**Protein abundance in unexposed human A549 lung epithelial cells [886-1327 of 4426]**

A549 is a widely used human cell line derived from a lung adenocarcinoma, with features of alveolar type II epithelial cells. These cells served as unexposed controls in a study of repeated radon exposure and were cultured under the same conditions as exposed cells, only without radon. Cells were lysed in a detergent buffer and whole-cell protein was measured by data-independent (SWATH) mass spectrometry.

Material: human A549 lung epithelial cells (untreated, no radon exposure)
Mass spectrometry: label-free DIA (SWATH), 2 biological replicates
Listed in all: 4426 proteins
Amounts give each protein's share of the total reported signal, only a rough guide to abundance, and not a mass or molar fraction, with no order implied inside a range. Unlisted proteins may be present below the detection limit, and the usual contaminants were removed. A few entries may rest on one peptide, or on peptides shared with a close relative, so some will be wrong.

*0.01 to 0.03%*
ABCC2 – ATP-binding cassette sub-family C member 2 [Q92887]
ABCE1 – ATP-binding cassette sub-family E member 1 [P61221]
ABCF2 – ATP-binding cassette sub-family F member 2 [Q9UG63]
ABHD12 – Lysophosphatidylserine lipase ABHD12 [Q8N2K0]
ACAA1 – 3-ketoacyl-CoA thiolase, peroxisomal [P09110]
ACACA – Acetyl-CoA carboxylase 1 [Q13085]
ACO1 – Cytoplasmic aconitate hydratase [P21399]
ACOT13 – Acyl-coenzyme A thioesterase 13 [Q9NPJ3]
ACOT7 – Cytosolic acyl coenzyme A thioester hydrolase [O00154]
ADAM9 – Disintegrin and metalloproteinase domain-containing protein 9 [Q13443]
AGTRAP – Type-1 angiotensin II receptor-associated protein [Q6RW13]
AHCYL1/AHCYL2 – S-adenosylhomocysteine hydrolase-like protein 1 [O43865]
AIMP1 – Aminoacyl tRNA synthase complex-interacting multifunctional protein 1 [Q12904]
AK4 – Adenylate kinase 4, mitochondrial [P27144]
ALDH16A1 – Aldehyde dehydrogenase family 16 member A1 [Q8IZ83]
ALDH18A1 – Delta-1-pyrroline-5-carboxylate synthase [P54886]
ALDH1L2 – Mitochondrial 10-formyltetrahydrofolate dehydrogenase [Q3SY69]
ANKFY1 – Rabankyrin-5 [Q9P2R3]
ANXA3 – Annexin A3 [P12429]
AP2S1 – AP-2 complex subunit sigma [P53680]
APEH – Acylamino-acid-releasing enzyme [P13798]
API5 – Apoptosis inhibitor 5 [Q9BZZ5]
ARF4 – ADP-ribosylation factor 4 [P18085]
ARHGAP1 – Rho GTPase-activating protein 1 [Q07960]
ARHGDIA – Rho GDP-dissociation inhibitor 1 [P52565]
ARL3 – ADP-ribosylation factor-like protein 3 [P36405]
ARPC1B – Actin-related protein 2/3 complex subunit 1B [O15143]
ARSL – Arylsulfatase L [P51690]
ASNS – Asparagine synthetase [glutamine-hydrolyzing] [P08243]
ATP1B1 – Sodium/potassium-transporting ATPase subunit beta-1 [P05026]
ATP4A – Potassium-transporting ATPase alpha chain 1 [P20648]
ATP5PB – ATP synthase peripheral stalk subunit b, mitochondrial [P24539]
ATP6V0D1 – V-type proton ATPase subunit d 1 [P61421]
ATP6V1G1 – V-type proton ATPase subunit G 1 [O75348]
ATXN10 – Ataxin-10 [Q9UBB4]
BAG6 – Large proline-rich protein BAG6 [P46379]
BAZ1B – Tyrosine-protein kinase BAZ1B [Q9UIG0]
BCAM – Basal cell adhesion molecule [P50895]
BCL2L1 – Bcl-2-like protein 1 [Q07817]
BLMH – Bleomycin hydrolase [Q13867]
BLTP2 – Bridge-like lipid transfer protein family member 2 [Q14667]
BLVRA – Biliverdin reductase A [P53004]
CACNA2D1 – Voltage-dependent calcium channel subunit alpha-2/delta-1 [P54289]
CACYBP – Calcyclin-binding protein [Q9HB71]
CAP1 – Adenylyl cyclase-associated protein 1 [Q01518]
CAPZB – F-actin-capping protein subunit beta [P47756]
CAT – Catalase [P04040]
CAVIN1 – Caveolae-associated protein 1 [Q6NZI2]
CBX5 – Chromobox protein homolog 5 [P45973]
CCDC47 – PAT complex subunit CCDC47 [Q96A33]
CD81 – CD81 antigen [P60033]
CERS2 – Ceramide synthase 2 [Q96G23]
CHCHD2/CHCHD2P9 – Coiled-coil-helix-coiled-coil-helix domain-containing protein 2 [Q9Y6H1]
CISD1 – CDGSH iron-sulfur domain-containing protein 1 [Q9NZ45]
CISD2 – CDGSH iron-sulfur domain-containing protein 2 [Q8N5K1]
CLPB – Mitochondrial disaggregase [Q9H078]
CLPX – ATP-dependent clpX-like chaperone, mitochondrial [O76031]
CMIP – C-Maf-inducing protein [Q8IY22]
CMPK1 – UMP-CMP kinase [P30085]
CNBP – CCHC-type zinc finger nucleic acid binding protein [P62633]
CNPY2 – Protein canopy homolog 2 [Q9Y2B0]
CNTN1 – Contactin-1 [Q12860]
COLGALT1 – Procollagen galactosyltransferase 1 [Q8NBJ5]
COPG1 – Coatomer subunit gamma-1 [Q9Y678]
COPS3 – COP9 signalosome complex subunit 3 [Q9UNS2]
CORO1B – Coronin-1B [Q9BR76]
COX7A2 – Cytochrome c oxidase subunit 7A2, mitochondrial [P14406]
CPOX – Oxygen-dependent coproporphyrinogen-III oxidase, mitochondrial [P36551]
CPSF6 – Cleavage and polyadenylation specificity factor subunit 6 [Q16630]
CPSF7 – Cleavage and polyadenylation specificity factor subunit 7 [Q8N684]
CPT1A – Carnitine O-palmitoyltransferase 1, liver isoform [P50416]
CREB1/ATF1 – Cyclic AMP-responsive element-binding protein 1 [P16220]
CSK – Tyrosine-protein kinase CSK [P41240]
CSTF2 – Cleavage stimulation factor subunit 2 [P33240]
CSTF3 – Cleavage stimulation factor subunit 3 [Q12996]
CTNND1 – Catenin delta-1 [O60716]
CTPS1/CTPS2 – CTP synthase 1 [P17812]
CYFIP1 – Cytoplasmic FMR1-interacting protein 1 [Q7L576]
CYP4F11 – Cytochrome P450 4F11 [Q9HBI6]
DARS2 – Aspartate--tRNA ligase, mitochondrial [Q6PI48]
DCTN2 – Dynactin subunit 2 [Q13561]
DDX18 – ATP-dependent RNA helicase DDX18 [Q9NVP1]
DDX42 – ATP-dependent RNA helicase DDX42 [Q86XP3]
DDX46 – Probable ATP-dependent RNA helicase DDX46 [Q7L014]
DDX54 – ATP-dependent RNA helicase DDX54 [Q8TDD1]
DDX6 – Probable ATP-dependent RNA helicase DDX6 [P26196]
DECR1 – 2,4-dienoyl-CoA reductase [(3E)-enoyl-CoA-producing], mitochondrial [Q16698]
DEK – Protein DEK [P35659]
DIAPH1 – Protein diaphanous homolog 1 [O60610]
DKC1 – H/ACA ribonucleoprotein complex subunit DKC1 [O60832]
DLAT – Dihydrolipoyllysine-residue acetyltransferase component of pyruvate dehydrogenase complex, mitochondrial [P10515]
DNAJA1 – DnaJ homolog subfamily A member 1 [P31689]
DNAJA3 – DnaJ homolog subfamily A member 3, mitochondrial [Q96EY1]
DNAJB1/DNAJB4 – DnaJ homolog subfamily B member 1 [P25685]
DNPH1 – 5-hydroxymethyl-dUMP N-hydrolase [O43598]
DPYSL4 – Dihydropyrimidinase-related protein 4 [O14531]
DUT – Deoxyuridine 5'-triphosphate nucleotidohydrolase, mitochondrial [P33316]
DYNC1I2 – Cytoplasmic dynein 1 intermediate chain 2 [Q13409]
ECPAS – Proteasome adapter and scaffold protein ECM29 [Q5VYK3]
EFTUD2 – 116 kDa U5 small nuclear ribonucleoprotein component [Q15029]
EHD1/EHD3 – EH domain-containing protein 1 [Q9H4M9]
EHD2 – EH domain-containing protein 2 [Q9NZN4]
EIF3E – Eukaryotic translation initiation factor 3 subunit E [P60228]
EIF3H – Eukaryotic translation initiation factor 3 subunit H [O15372]
EIF3I – Eukaryotic translation initiation factor 3 subunit I [Q13347]
EIF3K – Eukaryotic translation initiation factor 3 subunit K [Q9UBQ5]
EIF3L – Eukaryotic translation initiation factor 3 subunit L [Q9Y262]
EIF4A3 – Eukaryotic initiation factor 4A-III [P38919]
EIF4G2 – Eukaryotic translation initiation factor 4 gamma 2 [P78344]
ELOC – Elongin-C [Q15369]
EML4 – Echinoderm microtubule-associated protein-like 4 [Q9HC35]
EPDR1 – Mammalian ependymin-related protein 1 [Q9UM22]
EPS8L2 – Epidermal growth factor receptor kinase substrate 8-like protein 2 [Q9H6S3]
ERH – Enhancer of rudimentary homolog [P84090]
ERLIN1 – Erlin-1 [O75477]
ERP44 – Endoplasmic reticulum resident protein 44 [Q9BS26]
EXOSC2 – Exosome complex component RRP4 [Q13868]
EXOSC6 – Exosome complex component MTR3 [Q5RKV6]
F11R – Junctional adhesion molecule A [Q9Y624]
FADS2 – Acyl-CoA 6-desaturase [O95864]
FAF2 – FAS-associated factor 2 [Q96CS3]
FAHD1 – Oxaloacetate tautomerase FAHD1, mitochondrial [Q6P587]
FERMT2 – Fermitin family homolog 2 [Q96AC1]
FH – Fumarate hydratase, mitochondrial [P07954]
FKBP2 – Peptidyl-prolyl cis-trans isomerase FKBP2 [P26885]
FKBP9 – Peptidyl-prolyl cis-trans isomerase FKBP9 [O95302]
FLII – Protein flightless-1 homolog [Q13045]
FLOT2 – Flotillin-2 [Q14254]
FN1 – Fibronectin [P02751]
FTSJ3 – pre-rRNA 2'-O-ribose RNA methyltransferase FTSJ3 [Q8IY81]
GALK1 – Galactokinase [P51570]
GBE1 – 1,4-alpha-glucan-branching enzyme [Q04446]
GCSH – Glycine cleavage system H protein, mitochondrial [P23434]
GFPT1 – Glutamine--fructose-6-phosphate aminotransferase [isomerizing] 1 [Q06210]
GLG1 – Golgi apparatus protein 1 [Q92896]
GLRX3 – Glutaredoxin-3 [O76003]
GLS – Glutaminase kidney isoform, mitochondrial [O94925]
GMPS – GMP synthase [glutamine-hydrolyzing] [P49915]
GNAI1 – Guanine nucleotide-binding protein G(i) subunit alpha-1 [P63096]
GNAS – Guanine nucleotide-binding protein G(s) subunit alpha isoforms short [P63092]
GNB1 – Guanine nucleotide-binding protein G(I)/G(S)/G(T) subunit beta-1 [P62873]
GOT1 – Aspartate aminotransferase, cytoplasmic [P17174]
GPD2 – Glycerol-3-phosphate dehydrogenase, mitochondrial [P43304]
GRAMD1A – Protein Aster-A [Q96CP6]
GRHPR – Glyoxylate reductase/hydroxypyruvate reductase [Q9UBQ7]
GRPEL1 – GrpE protein homolog 1, mitochondrial [Q9HAV7]
GSPT1 – Eukaryotic peptide chain release factor GTP-binding subunit ERF3A [P15170]
GSS – Glutathione synthetase [P48637]
GSTK1 – Glutathione S-transferase kappa 1 [Q9Y2Q3]
GTPBP4 – GTP-binding protein 4 [Q9BZE4]
HCFC1 – Host cell factor 1 [P51610]
HDAC2 – Histone deacetylase 2 [Q92769]
HDLBP – Vigilin [Q00341]
HINT1 – Adenosine 5'-monophosphoramidase HINT1 [P49773]
HINT2 – Adenosine 5'-monophosphoramidase HINT2 [Q9BX68]
HNRNPA0 – Heterogeneous nuclear ribonucleoprotein A0 [Q13151]
HNRNPH2 – Heterogeneous nuclear ribonucleoprotein H2 [P55795]
HRAS/KRAS – GTPase HRas [P01112]
HSD17B11 – Estradiol 17-beta-dehydrogenase 11 [Q8NBQ5]
HSP90AB2P – Putative heat shock protein HSP 90-beta 2 [Q58FF8]
HSP90AB3P – Putative heat shock protein HSP 90-beta-3 [Q58FF7]
HSPA2 – Heat shock-related 70 kDa protein 2 [P54652]
HSPBP1 – Hsp70-binding protein 1 [Q9NZL4]
IDI1 – Isopentenyl-diphosphate Delta-isomerase 1 [Q13907]
IGBP1 – Immunoglobulin-binding protein 1 [P78318]
IGF2R – Cation-independent mannose-6-phosphate receptor [P11717]
ILK – Scaffold protein ILK [Q13418]
IMP3 – U3 small nucleolar ribonucleoprotein protein IMP3 [Q9NV31]
IMPA1 – Inositol monophosphatase 1 [P29218]
IPO5 – Importin-5 [O00410]
IPO7 – Importin-7 [O95373]
ISOC1 – Isochorismatase domain-containing protein 1 [Q96CN7]
ISOC2 – Isochorismatase domain-containing protein 2 [Q96AB3]
ITGA2 – Integrin alpha-2 [P17301]
ITGAV – Integrin alpha-V [P06756]
ITGB5 – Integrin beta-5 [P18084]
KARS1 – Lysine--tRNA ligase [Q15046]
KDM1A – Lysine-specific histone demethylase 1A [O60341]
KHDRBS1 – KH domain-containing, RNA-binding, signal transduction-associated protein 1 [Q07666]
KPNA2 – Importin subunit alpha-1 [P52292]
KPNA4 – Importin subunit alpha-3 [O00629]
KPNA6 – Importin subunit alpha-7 [O60684]
LACTB – Serine beta-lactamase-like protein LACTB, mitochondrial [P83111]
LAMP2 – Lysosome-associated membrane glycoprotein 2 [P13473]
LAMTOR1 – Ragulator complex protein LAMTOR1 [Q6IAA8]
LAMTOR2 – Ragulator complex protein LAMTOR2 [Q9Y2Q5]
LETM1 – Mitochondrial proton/calcium exchanger protein [O95202]
LLPH – Protein LLP homolog [Q9BRT6]
LMAN2 – Vesicular integral-membrane protein VIP36 [Q12907]
LMCD1 – LIM and cysteine-rich domains protein 1 [Q9NZU5]
LMNB2 – Lamin-B2 [Q03252]
LPGAT1 – Acyl-CoA:lysophosphatidylglycerol acyltransferase 1 [Q92604]
LPP – Lipoma-preferred partner [Q93052]
LSM2 – U6 snRNA-associated Sm-like protein LSm2 [Q9Y333]
LYPLA1 – Acyl-protein thioesterase 1 [O75608]
MACROH2A2 – Core histone macro-H2A.2 [Q9P0M6]
MAGOH/MAGOHB – Protein mago nashi homolog [P61326]
MAK16 – Protein MAK16 homolog [Q9BXY0]
MANF – Mesencephalic astrocyte-derived neurotrophic factor [P55145]
MAP7 – Ensconsin [Q14244]
MAPRE1 – Microtubule-associated protein RP/EB family member 1 [Q15691]
MAT2B – Methionine adenosyltransferase 2 subunit beta [Q9NZL9]
MBNL1/MBNL3 – Muscleblind-like protein 1 [Q9NR56]
MCM2 – DNA replication licensing factor MCM2 [P49736]
MCM3 – DNA replication licensing factor MCM3 [P25205]
MCM7 – DNA replication licensing factor MCM7 [P33993]
ME1 – NADP-dependent malic enzyme [P48163]
ME2 – NAD-dependent malic enzyme, mitochondrial [P23368]
MESD – LRP chaperone MESD [Q14696]
MGST1 – Microsomal glutathione S-transferase 1 [P10620]
MPST – 3-mercaptopyruvate sulfurtransferase [P25325]
MRE11 – Double-strand break repair protein MRE11 [P49959]
MRPL10 – Large ribosomal subunit protein uL10m [Q7Z7H8]
MRPL15 – Large ribosomal subunit protein uL15m [Q9P015]
MRPL38 – Large ribosomal subunit protein mL38 [Q96DV4]
MRPL39 – Large ribosomal subunit protein mL39 [Q9NYK5]
MRPL4 – Large ribosomal subunit protein uL4m [Q9BYD3]
MRPL40 – Large ribosomal subunit protein mL40 [Q9NQ50]
MRPL41 – Large ribosomal subunit protein mL41 [Q8IXM3]
MRPL49 – Large ribosomal subunit protein mL49 [Q13405]
MRPL55 – Large ribosomal subunit protein mL55 [Q7Z7F7]
MRPS11 – Small ribosomal subunit protein uS11m [P82912]
MRPS14 – Small ribosomal subunit protein uS14m [O60783]
MRPS17 – Small ribosomal subunit protein uS17m [Q9Y2R5]
MRPS2 – Small ribosomal subunit protein uS2m [Q9Y399]
MRPS22 – Small ribosomal subunit protein mS22 [P82650]
MRPS28 – Small ribosomal subunit protein bS1m [Q9Y2Q9]
MRPS35 – Small ribosomal subunit protein mS35 [P82673]
MRPS5 – Small ribosomal subunit protein uS5m [P82675]
MRRF – Ribosome-recycling factor, mitochondrial [Q96E11]
MRTO4 – mRNA turnover protein 4 homolog [Q9UKD2]
MTDH – Protein LYRIC [Q86UE4]
MTHFD1L – Monofunctional C1-tetrahydrofolate synthase, mitochondrial [Q6UB35]
MTHFD2 – Bifunctional methylenetetrahydrofolate dehydrogenase/cyclohydrolase, mitochondrial [P13995]
MYH11 – Myosin-11 [P35749]
MYL1/MYL3 – Myosin light chain 1/3, skeletal muscle isoform [P05976]
MYO3B – Myosin-IIIb [Q8WXR4]
NAA10/NAA11 – N-alpha-acetyltransferase 10 [P41227]
NACA – Nascent polypeptide-associated complex subunit alpha [Q13765]
NAPA – Alpha-soluble NSF attachment protein [P54920]
NASP – Nuclear autoantigenic sperm protein [P49321]
NAXE – NAD(P)H-hydrate epimerase [Q8NCW5]
NDUFA2 – NADH dehydrogenase [ubiquinone] 1 alpha subcomplex subunit 2 [O43678]
NDUFA8 – NADH dehydrogenase [ubiquinone] 1 alpha subcomplex subunit 8 [P51970]
NDUFAF2 – NADH dehydrogenase [ubiquinone] 1 alpha subcomplex assembly factor 2 [Q8N183]
NDUFB4 – NADH dehydrogenase [ubiquinone] 1 beta subcomplex subunit 4 [O95168]
NDUFB5 – NADH dehydrogenase [ubiquinone] 1 beta subcomplex subunit 5, mitochondrial [O43674]
NDUFB9 – NADH dehydrogenase [ubiquinone] 1 beta subcomplex subunit 9 [Q9Y6M9]
NDUFS2 – NADH dehydrogenase [ubiquinone] iron-sulfur protein 2, mitochondrial [O75306]
NDUFV1 – NADH dehydrogenase [ubiquinone] flavoprotein 1, mitochondrial [P49821]
NIBAN2 – Protein Niban 2 [Q96TA1]
NIFK – MKI67 FHA domain-interacting nucleolar phosphoprotein [Q9BYG3]
NIP7 – 60S ribosome subunit biogenesis protein NIP7 homolog [Q9Y221]
NIPSNAP3A/NIPSNAP3B – Protein NipSnap homolog 3A [Q9UFN0]
NMT1 – Glycylpeptide N-tetradecanoyltransferase 1 [P30419]
NNMT – Nicotinamide N-methyltransferase [P40261]
NNT – NAD(P) transhydrogenase, mitochondrial [Q13423]
NOL6 – Nucleolar protein 6 [Q9H6R4]
NOP10 – H/ACA ribonucleoprotein complex subunit 3 [Q9NPE3]
NPC1 – NPC intracellular cholesterol transporter 1 [O15118]
NTPCR – Cancer-related nucleoside-triphosphatase [Q9BSD7]
NUDT19 – Acyl-coenzyme A diphosphatase NUDT19 [A8MXV4]
NUP155 – Nuclear pore complex protein Nup155 [O75694]
NUP210 – Nuclear pore membrane glycoprotein 210 [Q8TEM1]
NUP93 – Nuclear pore complex protein Nup93 [Q8N1F7]
NUP98 – Nuclear pore complex protein Nup98-Nup96 [P52948]
OAT – Ornithine aminotransferase, mitochondrial [P04181]
OGDH – 2-oxoglutarate dehydrogenase complex component E1 [Q02218]
OVCA2 – Esterase OVCA2 [Q8WZ82]
PABPN1/PABPN1L – Polyadenylate-binding protein 2 [Q86U42]
PAFAH1B1 – Platelet-activating factor acetylhydrolase IB subunit beta [P43034]
PC – Pyruvate carboxylase, mitochondrial [P11498]
PCMT1 – Protein-L-isoaspartate(D-aspartate) O-methyltransferase [P22061]
PDCD6IP – Programmed cell death 6-interacting protein [Q8WUM4]
PDLIM5 – PDZ and LIM domain protein 5 [Q96HC4]
PFDN2 – Prefoldin subunit 2 [Q9UHV9]
PFDN6 – Prefoldin subunit 6 [O15212]
PFN2 – Profilin-2 [P35080]
PGP – Glycerol-3-phosphate phosphatase [A6NDG6]
PLA2G4A – Cytosolic phospholipase A2 [P47712]
PLBD2 – Putative phospholipase B-like 2 [Q8NHP8]
PLIN2 – Perilipin-2 [Q99541]
PLIN3 – Perilipin-3 [O60664]
PLS1 – Plastin-1 [Q14651]
PMPCB – Mitochondrial-processing peptidase subunit beta [O75439]
POLD1 – DNA polymerase delta catalytic subunit [P28340]
POLR1C – DNA-directed RNA polymerases I and III subunit RPAC1 [O15160]
POLR1G – DNA-directed RNA polymerase I subunit RPA34 [O15446]
POLR2E – DNA-directed RNA polymerases I, II, and III subunit RPABC1 [P19388]
PPIH – Peptidyl-prolyl cis-trans isomerase H [O43447]
PPIL1 – Peptidyl-prolyl cis-trans isomerase-like 1 [Q9Y3C6]
PPM1G – Protein phosphatase 1G [O15355]
PPP1R7 – Protein phosphatase 1 regulatory subunit 7 [Q15435]
PRAF2 – PRA1 family protein 2 [O60831]
PRMT1 – Protein arginine N-methyltransferase 1 [Q99873]
PRMT5 – Protein arginine N-methyltransferase 5 [O14744]
PROCR – Endothelial protein C receptor [Q9UNN8]
PRPF4 – U4/U6 small nuclear ribonucleoprotein Prp4 [O43172]
PRPF6 – Pre-mRNA-processing factor 6 [O94906]
PRPF8 – Pre-mRNA-processing-splicing factor 8 [Q6P2Q9]
PSMA5 – Proteasome subunit alpha type-5 [P28066]
PSMB1 – Proteasome subunit beta type-1 [P20618]
PSMB3 – Proteasome subunit beta type-3 [P49720]
PSMB4 – Proteasome subunit beta type-4 [P28070]
PSMC5 – 26S proteasome regulatory subunit 8 [P62195]
PSMD4 – 26S proteasome non-ATPase regulatory subunit 4 [P55036]
PSMD5 – 26S proteasome non-ATPase regulatory subunit 5 [Q16401]
PSMD6 – 26S proteasome non-ATPase regulatory subunit 6 [Q15008]
PSMD7 – 26S proteasome non-ATPase regulatory subunit 7 [P51665]
PSMD8 – 26S proteasome non-ATPase regulatory subunit 8 [P48556]
PSMD9 – 26S proteasome non-ATPase regulatory subunit 9 [O00233]
PSPH – Phosphoserine phosphatase [P78330]
PTBP3 – Polypyrimidine tract-binding protein 3 [O95758]
PTCD3 – Small ribosomal subunit protein mS39 [Q96EY7]
PTGES – Prostaglandin E synthase [O14684]
PTGES2 – Prostaglandin E synthase 2 [Q9H7Z7]
PTPA – Serine/threonine-protein phosphatase 2A activator [Q15257]
PTRH2 – Peptidyl-tRNA hydrolase 2, mitochondrial [Q9Y3E5]
PTTG1IP – Pituitary tumor-transforming gene 1 protein-interacting protein [P53801]
PUM3 – Pumilio homolog 3 [Q15397]
PUS7 – Pseudouridylate synthase 7 homolog [Q96PZ0]
QARS1 – Glutamine--tRNA ligase [P47897]
QDPR – Dihydropteridine reductase [P09417]
RAB14 – Ras-related protein Rab-14 [P61106]
RAB1B/RAB1C – Ras-related protein Rab-1B [Q9H0U4]
RAB2A/RAB2B – Ras-related protein Rab-2A [P61019]
RAD23B – UV excision repair protein RAD23 homolog B [P54727]
RAE1 – mRNA export factor RAE1 [P78406]
RANBP2 – E3 SUMO-protein ligase RanBP2 [P49792]
RCC1 – Regulator of chromosome condensation [P18754]
RCC1L – RCC1-like G exchanging factor-like protein [Q96I51]
RCC2 – Protein RCC2 [Q9P258]
RETREG3 – Reticulophagy regulator 3 [Q86VR2]
REXO2 – Oligoribonuclease, mitochondrial [Q9Y3B8]
RHOG – Rho-related GTP-binding protein RhoG [P84095]
RNF213 – E3 ubiquitin-protein ligase RNF213 [Q63HN8]
RPA3 – Replication protein A 14 kDa subunit [P35244]
RPE/RPEL1 – Ribulose-phosphate 3-epimerase [Q96AT9]
RPF2 – Ribosome production factor 2 homolog [Q9H7B2]
RPL7L1 – Ribosomal protein uL30-like [Q6DKI1]
RRP1 – Ribosomal RNA processing protein 1 homolog A [P56182]
RRP12 – RRP12-like protein [Q5JTH9]
RSU1 – Ras suppressor protein 1 [Q15404]
RTRAF – RNA transcription, translation and transport factor protein [Q9Y224]
S100A11 – Protein S100-A11 [P31949]
SAP18 – Histone deacetylase complex subunit SAP18 [O00422]
SAR1A – Small COPII coat GTPase SAR1A [Q9NR31]
SARS1 – Serine--tRNA ligase, cytoplasmic [P49591]
SCAMP3 – Secretory carrier-associated membrane protein 3 [O14828]
SCARB2 – Lysosome membrane protein 2 [Q14108]
SCCPDH – Saccharopine dehydrogenase-like oxidoreductase [Q8NBX0]
SCD – Stearoyl-CoA desaturase [O00767]
SEC24C – Protein transport protein Sec24C [P53992]
SEC61B – Protein transport protein Sec61 subunit beta [P60468]
SEPTIN9 – Septin-9 [Q9UHD8]
SERPINB1 – Leukocyte elastase inhibitor [P30740]
SET – Protein SET [Q01105]
SF3A3 – Splicing factor 3A subunit 3 [Q12874]
SF3B1 – Splicing factor 3B subunit 1 [O75533]
SF3B2 – Splicing factor 3B subunit 2 [Q13435]
SF3B5 – Splicing factor 3B subunit 5 [Q9BWJ5]
SFXN3 – Sideroflexin-3 [Q9BWM7]
SLC12A2 – Solute carrier family 12 member 2 [P55011]
SLC25A1 – Tricarboxylate transport protein, mitochondrial [P53007]
SLC25A24 – Mitochondrial adenyl nucleotide antiporter SLC25A24 [Q6NUK1]
SLC27A2 – Long-chain fatty acid transport protein 2 [O14975]
SLC7A11 – Cystine/glutamate transporter [Q9UPY5]
SMAD2 – Mothers against decapentaplegic homolog 2 [Q15796]
SMC1A – Structural maintenance of chromosomes protein 1A [Q14683]
SNRPA1 – U2 small nuclear ribonucleoprotein A' [P09661]
SNRPD2 – Small nuclear ribonucleoprotein Sm D2 [P62316]
SNRPF – Small nuclear ribonucleoprotein F [P62306]
SNTB2 – Beta-2-syntrophin [Q13425]
SNX2/SNX1 – Sorting nexin-2 [O60749]
SOD2 – Superoxide dismutase [Mn], mitochondrial [P04179]
SON – Protein SON [P18583]
SPCS2 – Signal peptidase complex subunit 2 [Q15005]
SQSTM1 – Sequestosome-1 [Q13501]
SRP19 – Signal recognition particle 19 kDa protein [P09132]
SRP68 – Signal recognition particle subunit SRP68 [Q9UHB9]
SRP72 – Signal recognition particle subunit SRP72 [O76094]
SRP9 – Signal recognition particle 9 kDa protein [P49458]
SRRT – Serrate RNA effector molecule homolog [Q9BXP5]
STAT1 – Signal transducer and activator of transcription 1-alpha/beta [P42224]
STK4 – Serine/threonine-protein kinase 4 [Q13043]
STMN1 – Stathmin [P16949]
STRAP – Serine-threonine kinase receptor-associated protein [Q9Y3F4]
SUB1 – Activated RNA polymerase II transcriptional coactivator p15 [P53999]
SUCLA2 – Succinate--CoA ligase [ADP-forming] subunit beta, mitochondrial [Q9P2R7]
SUMO1P1/SUMO1 – Small ubiquitin-related modifier 5 [G2XKQ0]
SUPT16H – FACT complex subunit SPT16 [Q9Y5B9]
SUPT5H – Transcription elongation factor SPT5 [O00267]
TAF15 – TATA-binding protein-associated factor 2N [Q92804]
TBCB – Tubulin-folding cofactor B [Q99426]
TBL3 – Transducin beta-like protein 3 [Q12788]
THEM6 – Protein THEM6 [Q8WUY1]
THOC3 – THO complex subunit 3 [Q96J01]
THRAP3 – Thyroid hormone receptor-associated protein 3 [Q9Y2W1]
TIMM13 – Mitochondrial import inner membrane translocase subunit Tim13 [Q9Y5L4]
TIMM23 – Mitochondrial import inner membrane translocase subunit Tim23 [O14925]
TIMM9 – Mitochondrial import inner membrane translocase subunit Tim9 [Q9Y5J7]
TMED5 – Transmembrane emp24 domain-containing protein 5 [Q9Y3A6]
TMEM205 – Transmembrane protein 205 [Q6UW68]
TMX2 – Thioredoxin-related transmembrane protein 2 [Q9Y320]
TOLLIP – Toll-interacting protein [Q9H0E2]
TOMM6 – Mitochondrial import receptor subunit TOM6 homolog [Q96B49]
TOP2A – DNA topoisomerase 2-alpha [P11388]
TOR1AIP1 – Torsin-1A-interacting protein 1 [Q5JTV8]
TP53BP1 – TP53-binding protein 1 [Q12888]
TPR – Nucleoprotein TPR [P12270]
TPT1 – Translationally-controlled tumor protein [P13693]
TRA2B – Transformer-2 protein homolog beta [P62995]
TRAPPC2L – Trafficking protein particle complex subunit 2-like protein [Q9UL33]
TSN – Translin [Q15631]
TTC1 – Tetratricopeptide repeat protein 1 [Q99614]
TUBB2A/TUBB2B – Tubulin beta-2A chain [Q13885]
TWF2 – Twinfilin-2 [Q6IBS0]
U2AF2 – Splicing factor U2AF 65 kDa subunit [P26368]
UBE2D3/UBE2D2 – Ubiquitin-conjugating enzyme E2 D3 [P61077]
UBE2I – SUMO-conjugating enzyme UBC9 [P63279]
UBE2V2 – Ubiquitin-conjugating enzyme E2 variant 2 [Q15819]
UBQLN1 – Ubiquilin-1 [Q9UMX0]
UBTF – Nucleolar transcription factor 1 [P17480]
UQCRB – Cytochrome b-c1 complex subunit 7 [P14927]
UQCRH – Cytochrome b-c1 complex subunit 6, mitochondrial [P07919]
USO1 – General vesicular transport factor p115 [O60763]
USP14 – Ubiquitin carboxyl-terminal hydrolase 14 [P54578]
UTP18 – U3 small nucleolar RNA-associated protein 18 homolog [Q9Y5J1]
VAPB – Vesicle-associated membrane protein-associated protein B/C [O95292]
VMP1 – Vacuole membrane protein 1 [Q96GC9]
VPS29 – Vacuolar protein sorting-associated protein 29 [Q9UBQ0]
VPS4A – Vacuolar protein sorting-associated protein 4A [Q9UN37]
VTA1 – Vacuolar protein sorting-associated protein VTA1 homolog [Q9NP79]
WDR43 – WD repeat-containing protein 43 [Q15061]
XRCC1 – DNA repair protein XRCC1 [P18887]
YEATS4 – YEATS domain-containing protein 4 [O95619]
YWHAB – 14-3-3 protein beta/alpha [P31946]
YWHAH – 14-3-3 protein eta [Q04917]
ZMPSTE24 – CAAX prenyl protease 1 homolog [O75844]
ZNF638 – Zinc finger protein 638 [Q14966]
ZNRD2 – Protein ZNRD2 [O60232]
ZYX – Zyxin [Q15942]